**WBP2 WW domain binding protein 2, Macaca mulatta**

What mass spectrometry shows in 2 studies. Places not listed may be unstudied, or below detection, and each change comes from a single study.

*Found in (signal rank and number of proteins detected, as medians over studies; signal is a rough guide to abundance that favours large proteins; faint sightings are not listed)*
  thymus; no. 1300 of 6800 (1 study)
  thyroid gland; no. 1200 of 5000 (1 study)
  hippocampus; no. 1400 of 5800 (1 study)
  cerebrospinal fluid; no. 520 of 750 (1 study)
  pituitary gland; no. 1900 of 7200 (1 study)
  hypothalamus; no. 1800 of 6100 (1 study)
  supramarginal gyrus; no. 1900 of 6200 (1 study)
  frontal pole; no. 1900 of 6000 (1 study)
  superior temporal gyrus; no. 2000 of 6000 (1 study)
  aortic arch; no. 2100 of 4800 (1 study)
  kidney; no. 2400 of 5900 (1 study)
  adrenal gland; no. 2600 of 7100 (1 study)
  spleen; no. 2900 of 6400 (1 study)
  pancreas; no. 2600 of 5300 (1 study)
  ileocecum; no. 2800 of 5300 (1 study)
  cecum; no. 3300 of 6500 (1 study)
  stomach; no. 3500 of 6600 (1 study)
  duodenum; no. 3400 of 5900 (1 study)
  liver; no. 3200 of 4900 (1 study)
  fallopian tube; no. 3700 of 6400 (1 study)
  lung; no. 4000 of 6200 (1 study)